Title: Rattus norvegicus Homeobox containing 1 (Hmbox1) [D3ZER1]

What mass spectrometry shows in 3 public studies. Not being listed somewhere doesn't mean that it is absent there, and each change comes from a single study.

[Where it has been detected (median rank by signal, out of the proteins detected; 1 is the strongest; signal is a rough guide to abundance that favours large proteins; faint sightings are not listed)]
• glomerulus  no. 3100 of 6200 (1 study)
• INS-1E cells  no. 6700 of 10000 (1 study)

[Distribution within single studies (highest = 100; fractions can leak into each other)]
• fractions of INS-1E cells: nucleus 100, membranes 28, whole 19, cytoplasm 13

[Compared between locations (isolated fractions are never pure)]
• nucleus vs total lysate — Rattus norvegicus INS-1E cells — 4.9x higher (n=3)
• tubules vs glomeruli, after ex vivo perifusion — Rattus norvegicus — 3.9x lower (n=3)

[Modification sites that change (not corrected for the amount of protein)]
• S170 phosphorylation (D3ZER1): tacrolimus vs DMSO/PEG vehicle — kidney of Wistar rats — 4.7x lower (n=5)
• S171 phosphorylation (D3ZER1): tacrolimus vs DMSO/PEG vehicle — kidney of Wistar rats — 3.1x lower (n=5)